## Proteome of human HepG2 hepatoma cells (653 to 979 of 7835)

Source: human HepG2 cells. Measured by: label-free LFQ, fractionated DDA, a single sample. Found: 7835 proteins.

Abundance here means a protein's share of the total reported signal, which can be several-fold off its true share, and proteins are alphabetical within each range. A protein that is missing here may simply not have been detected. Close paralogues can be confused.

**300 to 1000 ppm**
gene,protein
ABCE1,ATP-binding cassette sub-family E member 1
ACY1,Aminoacylase-1
AIMP2,Aminoacyl tRNA synthase complex-interacting multifunctional protein 2
AKR1B1,Aldo-keto reductase family 1 member B1
ANPEP,Aminopeptidase N
ARPC2,Actin-related protein 2/3 complex subunit 2
ATP6V1A,V-type proton ATPase catalytic subunit A
B4DH52,General transcription factor II-I
BOLA2,BolA-like protein 2
CAPZA1,F-actin-capping protein subunit alpha-1
CNDP2,Cytosolic non-specific dipeptidase
CNPY2,Canopy FGF signaling regulator 2
COMT,Catechol O-methyltransferase
CORO1C,Coronin-1C
CPNE1,Copine-1
DCXR,L-xylulose reductase
DDX46,Probable ATP-dependent RNA helicase DDX46
DLD,"Dihydrolipoyl dehydrogenase, mitochondrial"
DNAJA1,DnaJ homolog subfamily A member 1
DNAJB11,DnaJ homolog subfamily B member 11
DPP3,Dipeptidyl peptidase 3
EIF3E,Eukaryotic translation initiation factor 3 subunit E
ESD,S-formylglutathione hydrolase
ESYT1,Extended synaptotagmin-1
FDPS,Farnesyl pyrophosphate synthase
FTSJ3,pre-rRNA 2'-O-ribose RNA methyltransferase FTSJ3
FUS,RNA-binding protein FUS
GLDC,"Glycine dehydrogenase (decarboxylating), mitochondrial"
GNB2,Guanine nucleotide-binding protein G(I)/G(S)/G(T) subunit beta-2
GTPBP4,GTP-binding protein 4
H1-4,Histone H1.4
HLA-A,"HLA class I histocompatibility antigen, A alpha chain"
HNRNPH3,Heterogeneous nuclear ribonucleoprotein H3
HNRNPUL2,Heterogeneous nuclear ribonucleoprotein U-like protein 2
IDH3A,"Isocitrate dehydrogenase [NAD] subunit alpha, mitochondrial"
ILF2,Interleukin enhancer-binding factor 2
ITGA2,Integrin alpha-2
ITPR2,"Inositol 1,4,5-trisphosphate-gated calcium channel ITPR2"
MCM3,DNA replication licensing factor MCM3
MTTP,Microsomal triglyceride transfer protein large subunit
MYO1B,Unconventional myosin-Ib
NAMPT,Nicotinamide phosphoribosyltransferase
NDUFS2,"NADH dehydrogenase [ubiquinone] iron-sulfur protein 2, mitochondrial"
NUDT21,Cleavage and polyadenylation specificity factor subunit 5
NUDT5,ADP-sugar pyrophosphatase
NUP205,Nuclear pore complex protein Nup205
NUP98,Nuclear pore complex protein Nup98-Nup96
PACSIN2,Protein kinase C and casein kinase substrate in neurons protein 2
PAK2,Serine/threonine-protein kinase PAK 2
PCYOX1,Prenylcysteine oxidase 1
PGM3,Phosphoacetylglucosamine mutase
PGRMC1,Membrane-associated progesterone receptor component 1
PMPCA,Mitochondrial-processing peptidase subunit alpha
PNPT1,"Polyribonucleotide nucleotidyltransferase 1, mitochondrial"
PON2,Serum paraoxonase/arylesterase 2
PPM1G,Protein phosphatase 1G
PPP6R2,Serine/threonine-protein phosphatase 6 regulatory subunit 2
PSMC3,26S proteasome regulatory subunit 6A
PSMD6,26S proteasome non-ATPase regulatory subunit 6
Q53FT8,Proteasome subunit beta type
RANGAP1,Ran GTPase-activating protein 1
RBM12,RNA-binding protein 12
RBM25,RNA-binding protein 25
RPS15,Small ribosomal subunit protein uS19
SAE1,SUMO-activating enzyme subunit 1
SLIRP,"SRA stem-loop-interacting RNA-binding protein, mitochondrial"
SMC3,Structural maintenance of chromosomes protein 3
SNRPB/SNRPN,Small nuclear ribonucleoprotein-associated proteins B and B'
SRP9,Signal recognition particle 9 kDa protein
SRRM2,Serine/arginine repetitive matrix protein 2
SRSF6,Serine/arginine-rich splicing factor 6
SRSF7,Serine/arginine-rich splicing factor 7
STAU1,Double-stranded RNA-binding protein Staufen homolog 1
STOM,Stomatin
STRAP,Serine-threonine kinase receptor-associated protein
SUCLA2,Succinyl-CoA ligase subunit beta
SUCLG2,"Succinate--CoA ligase [GDP-forming] subunit beta, mitochondrial"
TCERG1,Transcription elongation regulator 1
TJP2,
TNPO1,Transportin-1
TOMM70,Mitochondrial import receptor subunit TOM70
TST,Thiosulfate sulfurtransferase

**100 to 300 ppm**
gene name,protein
A0A140VKE1,UTP--glucose-1-phosphate uridylyltransferase
ACACA,Acetyl-CoA carboxylase 1
ACP1,Low molecular weight phosphotyrosine protein phosphatase
ACSF2,"Medium-chain acyl-CoA ligase ACSF2, mitochondrial"
ACSL5,Long-chain-fatty-acid--CoA ligase 5
ACTR2,Actin-related protein 2
ADK,Adenosine kinase
AFDN,Afadin
AFG3L2,Mitochondrial inner membrane m-AAA protease component AFG3L2
AKR1B10,Aldo-keto reductase family 1 member B10
ALDH5A1,"Succinate-semialdehyde dehydrogenase, mitochondrial"
ALDH6A1,"Methylmalonate-semialdehyde/malonate-semialdehyde dehydrogenase [acylating], mitochondrial"
ANXA2/ANXA2P2,Annexin A2
ANXA7,Annexin A7
AP2A1,AP-2 complex subunit alpha-1
API5,Apoptosis inhibitor 5
ARID3A,AT-rich interactive domain-containing protein 3A
ASAH1,ceramidase
ASNS,Asparagine synthetase [glutamine-hydrolyzing]
ATP1B1,Sodium/potassium-transporting ATPase subunit beta-1
ATP1B3,Sodium/potassium-transporting ATPase subunit beta-3
ATP5F1D,"ATP synthase F(1) complex subunit delta, mitochondrial"
ATP6V1B2,"V-type proton ATPase subunit B, brain isoform"
B4DXB9,"Serine--tRNA ligase, mitochondrial"
BCLAF1,Bcl-2-associated transcription factor 1
BLVRA,Biliverdin reductase A
BRIX1,Ribosome biogenesis protein BRX1 homolog
BUB3,Mitotic checkpoint protein BUB3
BZW1,eIF5-mimic protein 2
CAD,Multifunctional protein CAD
CAPN1,Calpain-1 catalytic subunit
CAPZA2,F-actin-capping protein subunit alpha-2
CBR1,Carbonyl reductase [NADPH] 1
CBX3,Chromobox protein homolog 3
CDC5L,Cell division cycle 5-like protein
CFL2,Cofilin-2
CHCHD3,MICOS complex subunit MIC19
CIP29,CIP29 protein
CKAP5,Cytoskeleton-associated protein 5
CLTA,Clathrin light chain A
COPE,Coatomer subunit epsilon
CPD,Carboxypeptidase D
CPOX,"Oxygen-dependent coproporphyrinogen-III oxidase, mitochondrial"
CPPED1,Serine/threonine-protein phosphatase CPPED1
CSNK2A1/CSNK2A3,Casein kinase II subunit alpha
CTSC,Dipeptidyl peptidase 1
DAD1,Dolichyl-diphosphooligosaccharide--protein glycosyltransferase subunit DAD1
DCTN1,Dynactin subunit 1
DDX18,ATP-dependent RNA helicase DDX18
DDX19A,ATP-dependent RNA helicase DDX19A
DDX27,Probable ATP-dependent RNA helicase DDX27
DDX6,Probable ATP-dependent RNA helicase DDX6
DECR1,"2,4-dienoyl-CoA reductase [(3E)-enoyl-CoA-producing], mitochondrial"
DHX30,ATP-dependent RNA helicase DHX30
DIAPH1,Protein diaphanous homolog 1
DNAJA2,DnaJ homolog subfamily A member 2
DNAJB1,DnaJ homolog subfamily B member 1
DSTN,Destrin
DYNLL1,"Dynein light chain 1, cytoplasmic"
ECI1,"Enoyl-CoA delta isomerase 1, mitochondrial"
ECPAS,Proteasome adapter and scaffold protein ECM29
EEF1E1,Eukaryotic translation elongation factor 1 epsilon-1
EIF3D,Eukaryotic translation initiation factor 3 subunit D
EIF3G,Eukaryotic translation initiation factor 3 subunit G
EIF4E,Eukaryotic translation initiation factor 4E
EIF4H,Eukaryotic translation initiation factor 4H
EIF5,Eukaryotic translation initiation factor 5
EPPK1,Epiplakin
EPS8L2,Epidermal growth factor receptor kinase substrate 8-like protein 2
FARSA,Phenylalanine--tRNA ligase alpha subunit
FBXO2,F-box only protein 2
FKBP1A,Peptidyl-prolyl cis-trans isomerase FKBP1A
FKBP5,Peptidyl-prolyl cis-trans isomerase FKBP5
FUBP3,Far upstream element-binding protein 3
GAA,Lysosomal alpha-glucosidase
GALK1,Galactokinase
GLB1,Beta-galactosidase
GLG1,Golgi apparatus protein 1
GLO1,Lactoylglutathione lyase
GMPS,GMP synthase [glutamine-hydrolyzing]
GNL3,Guanine nucleotide-binding protein-like 3
GOLGB1,Golgin subfamily B member 1
GORASP2,Golgi reassembly-stacking protein 2
GPAM,"Glycerol-3-phosphate acyltransferase 1, mitochondrial"
GRHPR,Glyoxylate reductase/hydroxypyruvate reductase
GRPEL1,"GrpE protein homolog 1, mitochondrial"
GSS,Glutathione synthetase
H1-10,Histone H1.10
H2AC21,Histone H2A type 2-B
HADH,"Hydroxyacyl-coenzyme A dehydrogenase, mitochondrial"
HCFC1,Host cell factor 1
HEXB,Beta-hexosaminidase subunit beta
HIBCH,"3-hydroxyisobutyryl-CoA hydrolase, mitochondrial"
HK2,Hexokinase-2
HMGA2,High mobility group protein HMGI-C
HP1BP3,Heterochromatin protein 1-binding protein 3
HSD17B12,Very-long-chain 3-oxoacyl-CoA reductase
HSDL2,Hydroxysteroid dehydrogenase-like protein 2
IDH3B,"Isocitrate dehydrogenase [NAD] subunit beta, mitochondrial"
IGF2BP3,Insulin-like growth factor 2 mRNA-binding protein 3
KRAS,GTPase KRas
KRT1,"Keratin, type II cytoskeletal 1"
LAMB1,Laminin subunit beta-1
LARP1,La-related protein 1
LRPAP1,Alpha-2-macroglobulin receptor-associated protein
LRRC47,Leucine-rich repeat-containing protein 47
LUC7L2,Luc7-like protein
LYAR,Cell growth-regulating nucleolar protein
MACF1,Microtubule actin crosslinking factor 1
MACROH2A2,Core histone macro-H2A.2
MAGOH,Protein mago nashi homolog
MANF,Mesencephalic astrocyte-derived neurotrophic factor
MAT2A,S-adenosylmethionine synthase isoform type-2
MCCC2,"Methylcrotonoyl-CoA carboxylase beta chain, mitochondrial"
MCM6,DNA replication licensing factor MCM6
MDN1,Midasin
MESD,LRP chaperone MESD
MLEC,Malectin
MOV10,Helicase MOV-10
MPST,3-mercaptopyruvate sulfurtransferase
MTHFD1L,"Monofunctional C1-tetrahydrofolate synthase, mitochondrial"
MTHFD2,"Bifunctional methylenetetrahydrofolate dehydrogenase/cyclohydrolase, mitochondrial"
MYDGF,Myeloid-derived growth factor
MYL6,Myosin light polypeptide 6
MYO1C,Unconventional myosin-Ic
NAA15,"N-alpha-acetyltransferase 15, NatA auxiliary subunit"
NACA,"Nascent polypeptide-associated complex subunit alpha, muscle-specific form"
NAP1L1,Nucleosome assembly protein 1-like 1
NDUFS3,"NADH dehydrogenase [ubiquinone] iron-sulfur protein 3, mitochondrial"
NIPSNAP1,Protein NipSnap homolog 1
NMT1,Glycylpeptide N-tetradecanoyltransferase 1
NNT,"NAD(P) transhydrogenase, mitochondrial"
NOMO1,BOS complex subunit NOMO1
NUCB1,Nucleobindin-1
NUP155,Nuclear pore complex protein Nup155
NUP210,Nuclear pore membrane glycoprotein 210
OGDH,2-oxoglutarate dehydrogenase complex component E1
P4HA1,Prolyl 4-hydroxylase subunit alpha-1
PABPC4,Polyadenylate-binding protein
PABPN1,Polyadenylate-binding protein 2
PAFAH1B3,Platelet-activating factor acetylhydrolase IB subunit alpha1
PCYT2,Ethanolamine-phosphate cytidylyltransferase
PDHX,"Pyruvate dehydrogenase protein X component, mitochondrial"
PDIA5,Protein disulfide-isomerase A5
PECI,Enoyl-CoA delta isomerase 2
PEPD,Xaa-Pro dipeptidase
PFKL,"ATP-dependent 6-phosphofructokinase, liver type"
PGAM5,"Serine/threonine-protein phosphatase PGAM5, mitochondrial"
PGRMC2,Membrane-associated progesterone receptor component 2
PLOD2,"Procollagen-lysine,2-oxoglutarate 5-dioxygenase 2"
PLOD3,Multifunctional procollagen lysine hydroxylase and glycosyltransferase LH3
PMPCB,Mitochondrial-processing peptidase subunit beta
PNN,Pinin
PNPO,Pyridoxine-5'-phosphate oxidase
PPIF,"Peptidyl-prolyl cis-trans isomerase F, mitochondrial"
PPP2CA,Serine/threonine-protein phosphatase 2A catalytic subunit alpha isoform
PRMT1,Protein arginine N-methyltransferase 1
PRMT5,Protein arginine N-methyltransferase 5
PRPF40A,Pre-mRNA-processing factor 40 homolog A
PRPF6,Pre-mRNA-processing factor 6
PSMA4,Proteasome subunit alpha type-4
PSMB5,Proteasome subunit beta type-5
PSMB7,Proteasome subunit beta type-7
PSMD7,26S proteasome non-ATPase regulatory subunit 7
PSPC1,Paraspeckle component 1
PUF60,Poly(U)-binding-splicing factor PUF60
RAB14,Ras-related protein Rab-14
RAB1A,Ras-related protein Rab-1A
RAB1B,Ras-related protein Rab-1B
RAB5C,Ras-related protein Rab-5C
RAB6A,Ras-related protein Rab-6A
RAD50,DNA repair protein RAD50
RBM39,RNA-binding protein 39
RCC2,Protein RCC2
RCN2,Reticulocalbin-2
RHOA,Transforming protein RhoA
RNPEP,Aminopeptidase B
RPL13A,Large ribosomal subunit protein uL13
RPL29,Large ribosomal subunit protein eL29
RPL30,Large ribosomal subunit protein eL30
RPL32,Large ribosomal subunit protein eL32
RPS21,Small ribosomal subunit protein eS21
RPS27,Small ribosomal subunit protein eS27
RPS7,Small ribosomal subunit protein eS7
RRS1,Ribosome biogenesis regulatory protein homolog
RTRAF,"RNA transcription, translation and transport factor protein"
SAMHD1,Deoxynucleoside triphosphate triphosphohydrolase SAMHD1
SAMM50,Sorting and assembly machinery component 50 homolog
SART3,"Spliceosome associated factor 3, U4/U6 recycling protein"
SCFD1,Sec1 family domain-containing protein 1
SCP2,Sterol carrier protein 2
SEC23IP,SEC23-interacting protein
SEC63,Translocation protein SEC63 homolog
SEPTIN2,Septin-2
SEPTIN7,Septin-7
SLC16A1,Monocarboxylate transporter 1
SLC1A5,Neutral amino acid transporter B(0)
SLC25A6,ADP/ATP translocase 3
SLC38A2,Sodium-coupled neutral amino acid symporter 2
SLC39A14,Metal cation symporter ZIP14
SLC7A5,Large neutral amino acids transporter small subunit 1
SMC1A,Structural maintenance of chromosomes protein 1A
SMCHD1,Structural maintenance of chromosomes flexible hinge domain-containing protein 1
SNRPA1,U2 small nuclear ribonucleoprotein A'
SNRPD3,Small nuclear ribonucleoprotein Sm D3
SNRPG/SNRPGP15,Small nuclear ribonucleoprotein G
SORD,Sorbitol dehydrogenase
SRM,Spermidine synthase
SRPRB,Signal recognition particle receptor subunit beta
SRSF9,Serine/arginine-rich splicing factor 9
SSR1,Translocon-associated protein subunit alpha
STOML2,"Stomatin-like protein 2, mitochondrial"
SULT1A1,Sulfotransferase 1A1
SULT2A1,Sulfotransferase 2A1
SUMO2,Small ubiquitin-related modifier 2
SUPT6H,Transcription elongation factor SPT6
TAF15,TATA-binding protein-associated factor 2N
TBRG4,FAST kinase domain-containing protein 4
TFAM,"Transcription factor A, mitochondrial"
TFRC,Transferrin receptor protein 1
TIMM44,Mitochondrial import inner membrane translocase subunit TIM44
TM9SF4,Transmembrane 9 superfamily member 4
TMED5,Transmembrane emp24 domain-containing protein 5
TMX1,Thioredoxin-related transmembrane protein 1
TOMM40,Mitochondrial import receptor subunit TOM40 homolog
TPM4,Tropomyosin alpha-4 chain
TPT1,Translationally-controlled tumor protein
TSFM,"Elongation factor Ts, mitochondrial"
TUBB3,Tubulin beta-3 chain
TWF2,Twinfilin-2
TXNDC12,Thioredoxin domain-containing protein 12
TXNL1,Thioredoxin-like protein 1
TXNRD1,"Thioredoxin reductase 1, cytoplasmic"
UBA6,Ubiquitin-like modifier-activating enzyme 6
UBE2I,SUMO-conjugating enzyme UBC9
UBE2K,Ubiquitin-conjugating enzyme E2 K
UQCRB,Cytochrome b-c1 complex subunit 7
USO1,General vesicular transport factor p115
USP14,Ubiquitin carboxyl-terminal hydrolase 14
UTP20,Small subunit processome component 20 homolog
VDAC3,Non-selective voltage-gated ion channel VDAC3
WDR11,WD repeat-containing protein 11
WDR12,Ribosome biogenesis protein WDR12
XPO5,Exportin-5
XRN2,5'-3' exoribonuclease 2